Ggt7 Glutathione hydrolase 7 in Rattus norvegicus

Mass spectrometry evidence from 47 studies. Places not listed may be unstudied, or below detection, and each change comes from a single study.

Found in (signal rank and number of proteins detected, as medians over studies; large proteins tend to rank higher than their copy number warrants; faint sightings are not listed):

- INS-1E cells — rank 660 of 10000 (1 study)
- neocortex — rank 380 of 3300 (1 study)
- C6 cells — rank 500 of 1300 (1 study)
- lateral septum — rank 980 of 3800 (1 study)
- frontal cortex — rank 1300 of 5800 (2 studies, 840 to 1700)
- spinal dorsal horn — rank 740 of 1700 (1 study)
- R28 cells — rank 1200 of 4200 (1 study)
- cerebellum molecular layer — rank 1300 of 5100 (1 study)
- medial amygdala — rank 1400 of 4500 (1 study)
- cerebral cortex — rank 1400 of 3900 (1 study)
- brain — rank 1300 of 3200 (9 studies, middle half 1100 to 1500)
- hippocampus — rank 1500 of 4600 (8 studies, middle half 1000 to 1800)
- neurointermediate lobe of pituitary — rank 2000 of 7400 (2 studies, 1900 to 2000)
- cultured neuronal cells — rank 1900 of 6300 (1 study)
- spinal cord — rank 1800 of 5500 (4 studies, 1100 to 2900)
- cerebellar white matter — rank 1800 of 4900 (1 study)
- cortical neurons — rank 1800 of 4700 (1 study)
- trigeminal ganglion — rank 2100 of 4800 (1 study)
- medial prefrontal cortex — rank 2000 of 4500 (1 study)
- nucleus accumbens — rank 2400 of 5900 (2 studies, 2200 to 2600)
- bone marrow mesenchymal stromal cells — rank 2800 of 7300 (1 study)
- astrocytes — rank 2100 of 3700 (1 study)
- RCS cells — rank 2000 of 3400 (1 study)
- INS-1 832/13 cells — rank 2000 of 3200 (1 study)
- INS-1 cells — rank 2700 of 5000 (1 study)
- PC12 cells — rank 2400 of 3600 (1 study)

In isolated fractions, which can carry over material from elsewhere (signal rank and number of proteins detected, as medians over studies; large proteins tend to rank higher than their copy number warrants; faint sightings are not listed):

- INS-1E cells, membranes — rank 320 of 9300 (1 study)
- brain, synaptic vesicles — rank 280 of 2300 (2 studies, 240 to 330)
- cortical neurons, cell surface — rank 230 of 830 (1 study)
- hippocampus, synaptoneurosomes — rank 730 of 3800 (1 study)
- INS-1E cells, nucleus — rank 1200 of 9300 (1 study)
- frontal cortex, synaptosomes — rank 1400 of 6700 (1 study)

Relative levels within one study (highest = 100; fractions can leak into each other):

- fractions of INS-1E cells: membranes 100, whole 44, nucleus 33, cytoplasm 2

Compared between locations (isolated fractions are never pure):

- Rattus norvegicus brain; synaptic vesicle fraction vs synaptosome fraction: 8.8× higher (n=3)
- Rattus norvegicus; brain vs liver: quantified only in brain (n=3)
- Rattus norvegicus INS-1E cells; cytoplasm vs total lysate: 24× lower (n=3)
- Rattus norvegicus INS-1E cells; membrane fraction vs total lysate: 1.8× higher (n=3)
- Rattus norvegicus; liver vs brain: quantified only in brain (n=8, technical repeats)